Title: Short coiled-coil protein (SCOC) in Homo sapiens

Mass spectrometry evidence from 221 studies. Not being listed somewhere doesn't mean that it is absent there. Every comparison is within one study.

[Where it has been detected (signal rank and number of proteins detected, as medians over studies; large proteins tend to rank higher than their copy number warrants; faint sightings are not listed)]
- MDA-MB-415 cells — no. 480 of 4000 (1 study)
- adrenal medulla — no. 570 of 2400 (1 study)
- OV81.2 cells — no. 1100 of 7200 (1 study)
- HCC1937 cells — no. 800 of 4100 (1 study)
- HEK293T cells (Homo sapiens with Severe acute respiratory syndrome coronavirus 2) — no. 920 of 5200 (1 study)
- BT-20 cells — no. 840 of 4000 (1 study)
- OVCAR-8 cells — no. 1200 of 6000 (1 study)
- skin organoid epidermis — no. 1300 of 7100 (1 study)
- synovial fibroblasts — no. 740 of 2200 (1 study)
- occipital cortex — no. 1100 of 3800 (1 study)
- medulla oblongata — no. 980 of 2900 (1 study)
- SCaBER cells — no. 1400 of 5400 (1 study)
- EBC-1 cells — no. 1400 of 5000 (2 studies, 1000 to 1700)
- Huh7 xenograft tumor (Homo sapiens with Mus musculus) — no. 1300 of 4400 (1 study)
- T24 cells — no. 1500 of 6100 (2 studies, 540 to 2500)
- temporal lobe — no. 1200 of 3800 (1 study)
- BeWo b30 cells — no. 1300 of 4000 (1 study)
- SK-OV-3 cells — no. 810 of 1300 (2 studies, 630 to 990)
- intestine — no. 1000 of 2200 (1 study)
- Kasumi-1 cells — no. 1300 of 3000 (1 study)
- SK-BR-3 cells — no. 1600 of 4500 (2 studies, 1400 to 1800)
- SK-MEL-239 cells — no. 1600 of 4700 (1 study)
- PEO1 cells — no. 1900 of 6300 (1 study)
- OV231 cells — no. 2100 of 7200 (1 study)
- SU-DIPGXIII cells — no. 1300 of 2600 (1 study)
- BJ fibroblasts — no. 1200 of 2500 (1 study)
- cortical neurons — no. 1200 of 2200 (1 study)
- PC-3 cells — no. 2300 of 8300 (2 studies, 1500 to 3100)
- paraganglioma — no. 1500 of 3500 (1 study)
- myoblasts — no. 1500 of 3400 (1 study)
- HMC3 cells — no. 2400 of 8100 (2 studies, 1800 to 3000)
- myoblasts (Homo sapiens with Zika virus) — no. 1600 of 3300 (1 study)
- DLD-1 cells — no. 2600 of 8900 (3 studies, 1000 to 3600)
- HUVEC-CS cells — no. 2100 of 5900 (1 study)
- QBI-293 cells — no. 2300 of 7000 (1 study)
- high-grade glioma — no. 1900 of 4600 (1 study)
- H1975 cells — no. 1600 of 3000 (1 study)
- pancreatic cancer cell lines — no. 1800 of 3500 (1 study)
- MDA-MB-231 cells — no. 2400 of 6200 (5 studies, 970 to 4500)
- HAP1 cells — no. 2700 of 7600 (3 studies, 2600 to 6100)
- jejunal enteroids — no. 2500 of 6700 (1 study)
- H4 cells — no. 2200 of 5100 (1 study)
- HUVEC — no. 2900 of 8500 (3 studies, 2500 to 4500)
- neural progenitor cells — no. 2200 of 4700 (2 studies, 970 to 3300)
- BT-474 cells — no. 2800 of 8000 (2 studies, 1900 to 3700)
- umbilical vein endothelial cells — no. 2500 of 5900 (2 studies, 1300 to 3600)
- NCI-H1650 cells — no. 1900 of 3300 (1 study)
- Jurkat cells — no. 2800 of 7600 (4 studies, 1300 to 3200)
- BE(2)-C cells — no. 1900 of 3500 (1 study)
- jejunal mucosa — no. 2600 of 6400 (1 study)
- MCF10A cells — no. 2800 of 7400 (3 studies, 1300 to 3700)
- 451Lu cells — no. 2100 of 4000 (1 study)
- HEK293T cells — no. 2600 of 6300 (15 studies, middle half 860 to 3600)
- H9 embryonic stem cells — no. 2200 of 4600 (1 study)
- endothelial colony forming cells — no. 3000 of 8300 (1 study)
- substantia nigra — no. 2500 of 5200 (1 study)
- organotypic epidermis — no. 2800 of 6700 (1 study)
- bone marrow mesenchymal progenitor cells — no. 2000 of 3500 (1 study)
- brain — no. 2800 of 6300 (1 study)
- left ventricle — no. 2400 of 4700 (2 studies, 1800 to 3000)
- A549-ACE2 cells (Homo sapiens with Severe acute respiratory syndrome coronavirus 2) — no. 2500 of 5200 (1 study)
- COR-L24 cells — no. 3200 of 8500 (1 study)
- K562 cells — no. 2900 of 7000 (5 studies, 1300 to 5200)
- OVCAR-3 cells — no. 3300 of 8700 (2 studies, 1400 to 5200)
- HEK293 cells — no. 2900 of 6600 (10 studies, middle half 1700 to 4200)
- pancreas — no. 2800 of 6400 (3 studies, 1500 to 4000)
- Flp-In 293 cells — no. 3100 of 7700 (1 study)
- SH-SY5Y cells — no. 2900 of 6800 (6 studies, 1900 to 4000)
- neural stem cell spheroids — no. 1800 of 2600 (1 study)
- intestinal epithelial cell monolayers — no. 2700 of 5500 (1 study)
- cortical organoids — no. 2500 of 4900 (1 study)
- pancreatic islets — no. 3000 of 6900 (1 study)
- keratinocytes — no. 2300 of 4000 (1 study)
- colon organoids — no. 3200 of 7500 (1 study)
- HMy2.C1R cells — no. 3300 of 7700 (1 study)
- VL-17A cells — no. 2900 of 6100 (1 study)
- exocrine pancreas — no. 3100 of 6700 (1 study)
- right atrium — no. 2800 of 5300 (1 study)
- H460 cells — no. 2100 of 3000 (1 study)
- urothelial tumor cells — no. 2300 of 3700 (1 study)
- lymphoma cell lines — no. 3700 of 9100 (1 study)
- jejunal enterocytes — no. 3000 of 6200 (1 study)
- kidney organoids — no. 2300 of 3500 (1 study)
- lung — no. 3200 of 6600 (2 studies, 1100 to 5200)
- left atrium — no. 2800 of 5300 (1 study)
- adrenal gland — no. 2300 of 3600 (1 study)
- dental pulp stem cells — no. 2600 of 4400 (1 study)
- NT2-D1 cells — no. 2800 of 5000 (1 study)
- pancreatic cancer cells — no. 3100 of 6300 (1 study)
- PANC-1 cells — no. 3500 of 7800 (3 studies, 2800 to 4100)
- A375R cells — no. 3000 of 5600 (1 study)
- lung endothelial cells — no. 3700 of 8500 (1 study)
- medulloblastoma — no. 3400 of 7200 (1 study)
- stem cell-derived islets — no. 2700 of 4700 (1 study)
- HepG2 cells — no. 3600 of 8200 (5 studies, 1600 to 5600)
- frontal cortex — no. 2400 of 3700 (3 studies, 1900 to 4800)
- A375 cells — no. 3400 of 7200 (2 studies, 2600 to 4200)
- coronary artery smooth muscle cells — no. 2500 of 3800 (1 study)
- iPSC-derived dopaminergic neurons — no. 3800 of 8800 (1 study)
- A2780 cells — no. 3500 of 7300 (3 studies, 1100 to 4600)
- VCaP cells — no. 3200 of 6300 (2 studies, 1800 to 4600)
- teratoma — no. 2400 of 3400 (1 study)
- endothelial cells — no. 2700 of 4300 (1 study)
- cardiac endothelial cells — no. 3800 of 8400 (1 study)
- blood outgrowth endothelial cells — no. 3800 of 8300 (1 study)
- HT-29 cells — no. 4000 of 9100 (3 studies, 3000 to 4700)
- 22Rv1 cells — no. 2800 of 4400 (2 studies, 1500 to 4000)
- liver endothelial cells — no. 3900 of 8400 (1 study)
- cardiac organoids — no. 3000 of 5200 (2 studies, 2500 to 3600)
- NCI-H660 cells — no. 4100 of 9500 (1 study)
- Ewing sarcoma cells — no. 3600 of 7300 (1 study)
- induced pluripotent stem cells — no. 3800 of 7900 (3 studies, 960 to 4700)
- BJ-5ta cells — no. 3400 of 6400 (1 study)
- HCT116 cells — no. 3400 of 6100 (6 studies, 1800 to 4400)
- kidney endothelial cells — no. 4000 of 8500 (1 study)
- iPS cells — no. 2900 of 4300 (3 studies, 2200 to 3200)
- iPSC-derived neurons — no. 3900 of 7500 (2 studies, 2100 to 5700)
- A549-ACE2 cells — no. 3200 of 5100 (1 study)
- hESC-derived organoids — no. 3800 of 7200 (1 study)
- SK-N-BE(2) cells — no. 3400 of 5600 (1 study)
- U2OS cells — no. 4300 of 9000 (2 studies, 3200 to 5500)
- THP-1 cells — no. 3700 of 6400 (1 study)
- brain endothelial cells — no. 4300 of 8500 (1 study)
- head and neck squamous cell carcinoma tumor — no. 4400 of 9200 (1 study)
- Ramos cells — no. 3100 of 4500 (1 study)
- HEK293 Flp-In cells — no. 4300 of 8400 (1 study)
- glioblastoma — no. 4200 of 8300 (2 studies, 4100 to 4400)
- Huh7 cells — no. 4200 of 8200 (3 studies, 3200 to 5200)
- ovarian tumor — no. 4200 of 8100 (2 studies, 4100 to 4400)
- aortic endothelial cells — no. 4400 of 8600 (1 study)
- induced hepatocytes — no. 3600 of 5900 (1 study)
- MOLT-4 cells — no. 3700 of 6100 (1 study)
- hippocampus — no. 3300 of 4800 (1 study)
- SUM159PT cells — no. 3600 of 5300 (1 study)
- MIA PaCa-2 cells — no. 4100 of 6900 (2 studies, 3000 to 5300)
- brain microvascular endothelial cells — no. 3700 of 5300 (3 studies, 2800 to 4800)
- A549 cells (Homo sapiens with Human adenovirus C serotype 5) — no. 3800 of 5600 (1 study)
- mesenchymal stem cells — no. 4400 of 7500 (1 study)
- cerebral organoids — no. 4400 of 7300 (2 studies, 4200 to 4500)
- DKFZ-BT66 cells — no. 3900 of 5700 (1 study)
- pancreatic tumor — no. 4500 of 7600 (1 study)
- MelJuSo cells — no. 4200 of 6700 (1 study)
- EA.hy926 cells — no. 4600 of 7900 (2 studies, 4400 to 4900)
- induced neurons — no. 5100 of 8700 (2 studies, 3400 to 6800)
- iPSC-derived cardiomyocytes — no. 5800 of 11000 (1 study)
- OPM-2 cells — no. 5200 of 8100 (1 study)
- CD34+ hematopoietic stem/progenitor cells — no. 4800 of 7000 (1 study)
- SW1463 cells — no. 5400 of 8600 (1 study)
- MD55A3 cells — no. 5200 of 7700 (1 study)
- LP-1 cells — no. 5400 of 8100 (1 study)
- MM.1S cells — no. 5200 of 7600 (2 studies, 4700 to 5800)
- iPSC-derived macrophages — no. 5800 of 9100 (1 study)
- lentoid bodies — no. 5800 of 8700 (1 study)
- PSN1 cells — no. 5900 of 8900 (1 study)

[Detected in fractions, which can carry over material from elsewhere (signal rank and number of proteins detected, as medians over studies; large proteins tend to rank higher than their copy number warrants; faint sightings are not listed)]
- naive pluripotent stem cells, chromatin — no. 1100 of 5600 (1 study)
- engineered vascular tissue, soluble extract — no. 2400 of 8100 (1 study)

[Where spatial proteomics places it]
- cytosol, including cytoskeleton — HCC827 cells, NCI-H322 cells
- cytosol — HEK293 cells, SGBS adipocytes, SGBS preadipocytes

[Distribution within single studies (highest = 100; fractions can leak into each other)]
- HCC1419 cells 100, MDA-MB-157 cells 79, T47D cells 76, MCF7 cells 69, down to SUM149PT cells 45
- neural progenitor cells 100, cortical neurons 81, induced pluripotent stem cells 25
- SK-MEL-1 cells 100, G-361 cells 68, SH-4 cells 67, SK-MEL-3 cells 55, down to RPMI-7951 cells 46
- RPMI-8402 cells 100, HPB-ALL cells 77, COG-LL-332h cells 72, REH cells 71, down to KARPAS-45 cells 22
- COR-L24 cells 100, TT cells 14, SU.86.86 cells 3, KYSE-270 cells 1

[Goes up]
- ITM2B knockdown vs control [migrasomes purified from human 786-O renal carcinoma cells]: 1.9× (n=3)
- BRAF-inhibitor-resistant A375R vs parental A375, both DMSO-treated [BRAF-inhibitor-resistant human A375R melanoma cells selected with PLX4032 vs human A375 melanoma cells]: 1.8× (n=4)
- day 8 vs day 0 of neuronal differentiation [H9 human embryonic stem cells differentiating into induced neurons by NGN2 induction]: 1.4× (n=2)
- day 10 vs day 0 of neuronal differentiation [H9 human embryonic stem cells differentiating into induced neurons by NGN2 induction]: 1.4× (n=2)
- MALAT1 knockdown vs negative control [human LM3 hepatocellular carcinoma cells]: quantified only in MALAT1 knockdown (n=3)
- cisplatin-resistant vs cisplatin-sensitive [human MDA-MB-231 triple-negative breast cancer cells]: quantified only in cisplatin resistant (n=3)
- neural progenitor cells vs pluripotent stem cells [neural progenitor cells differentiated from human induced pluripotent stem cells vs human induced pluripotent stem cells]: 3.6× (n=6)
- day 21 neural stem cells vs day 0 iPSCs [3D neural stem cell spheroids derived from human SBAD2 iPSCs by neural induction vs human SBAD2 induced pluripotent stem cells]: 1.7× (n=5)
- DOT1L inhibitor plus EZH2 inhibitor vs DMSO [human OCI-Ly8 diffuse large B cell lymphoma cells]: 1.9× (n=4)
- day 3 vs day 0 of neuronal induction, 2D culture [human ReNcell neural stem cells differentiated into neurons]: 1.5× (n=2)
- day 8 vs day 0 of neuronal induction, 2D culture [human ReNcell neural stem cells differentiated into neurons]: 2.2× (n=2)
- day 18 vs day 0 of neuronal induction, 2D culture [human ReNcell neural stem cells differentiated into neurons]: 2.2× (n=2)
- differentiated vs undifferentiated, wild type [human SH-SY5Y neuroblastoma cells]: 9.8× (n=3)

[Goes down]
- thalidomide-degrader-resistant vs parental [human A1847 ovarian cancer cells]: 3.4× (n=4)
- CR-1-31-B (10 nM, 36 h) vs DMSO [BRAF-inhibitor-resistant human A375R melanoma cells selected with PLX4032]: 1.8× (n=4)
- paraquat (100 µM, 24 h) vs untreated [primary human brain microvascular endothelial cells]: 2.7× (n=3)
- RS-35d (20 µM, 24 h) vs DMSO vehicle [human BxPC-3 pancreatic ductal adenocarcinoma cells]: 3.8× (n=3)
- alpha variant SARS-CoV-2 (3 days) vs not infected [human Calu-3 lung adenocarcinoma cells]: 1.4× (n=3)
- HSV-1 infection 36 h vs 0 h [human gingival fibroblasts cultured in vitro]: 1.6× (n=3)
- MG132 vs DMSO in cysteine-free medium [human HEK293T cells]: 1.6× (n=4)
- narciclasine (24 h) vs DMSO [human HMC3 microglial cells]: 2× (n=3)
- Torin2 (24 h) vs DMSO [human HMC3 microglial cells]: 1.8× (n=3)
- serum starvation (0.01% FBS, 1 day) vs complete medium [proliferative early-passage human IMR90 lung fibroblasts]: 2× (n=3)
- hydrogen peroxide (2 h, lysed 24 h later) vs untreated [proliferative early-passage human IMR90 lung fibroblasts]: quantified only in untreated (n=3)
- day 4 vs day 0 of neuronal differentiation [H9 human embryonic stem cells differentiating into induced neurons by NGN2 induction]: 1.5× (n=2)
- JC polyomavirus infection (day 21) vs mock infection [small extracellular vesicles from the supernatant of human iPSC-derived astrocytes]: 1.7× (n=4)
- JC polyomavirus infection (day 28) vs mock infection [small extracellular vesicles from the supernatant of human iPSC-derived astrocytes]: 1.9× (n=4)
- H1N1 (MOI 5, 48 h) vs mock infection [human iPSC-derived (KOLF2.1J) neurons differentiated for 21 days]: quantified only in mock 48 h (n=3)
- compound T (48 h) vs DMSO [human LNCaP cells]: 3.3× (n=3)
- compound T (48 h) vs DMSO [human NCI-H660 cells]: 1.6× (n=3)
- compound T (48 h) vs DMSO [human PC3 cells]: 2× (n=3)
- 2 days after wounding vs 1 day after wounding [full-thickness skin biopsies from leg wounds of healthy older adults]: 1.4× (n=14)
- MZ1-resistant vs parental [human SUM159 breast cancer cells]: 2.7× (n=4)
- MVA infection (12 h) vs mock-infected (12 h) [PMA-differentiated human THP-1 macrophages]: 1.7× (n=2)
- MVA infection with cytosine arabinoside (12 h) vs mock-infected (12 h) [PMA-differentiated human THP-1 macrophages]: 1.4× (n=2)
- DON vs untreated [human U937 promonocytic cells]: 1.5× (n=3)
- DON plus prostratin vs untreated [human U937 promonocytic cells]: 1.6× (n=3)

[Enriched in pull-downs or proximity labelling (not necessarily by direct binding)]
- PSMC2-BirA* pull-down vs BirA* alone [streptavidin pull-downs from human HEK293T (Flp-In T-REx 293) cells with tetracycline-induced expression of the biotin ligase BirA*, grown with biotin]: 4.1× (n=4)
- TYK2-TurboID vs TurboID-GFP-NES, no IFN-α2 [streptavidin pull-downs of biotinylated proteins from human MRC-5/hTERT lung fibroblasts expressing TurboID fusions]: quantified only in TYK2 0 min (n=3)
- TYK2-TurboID vs TurboID-GFP-NES, both with IFN-α2 for 20 min [streptavidin pull-downs of biotinylated proteins from human MRC-5/hTERT lung fibroblasts expressing TurboID fusions]: quantified only in TYK2 20 min (n=3)
- MCL1 pull-down vs control IgG, in control siRNA cells [immunoprecipitates from human U2OS cells]: quantified only in MCL1 IP, control siRNA (n=3)
- MCL1 pull-down vs control IgG, in HUWE1 siRNA cells [immunoprecipitates from human U2OS cells]: quantified only in MCL1 IP, HUWE1 knockdown (n=3)

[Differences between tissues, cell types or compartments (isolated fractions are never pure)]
- nucleus vs cytosol, resting cells [Homo sapiens CD4+ T cells]: 2.5× higher (n=3)
- ductal organoids vs exocrine tissue [Homo sapiens]: quantified only in Ductal organoids (n=2)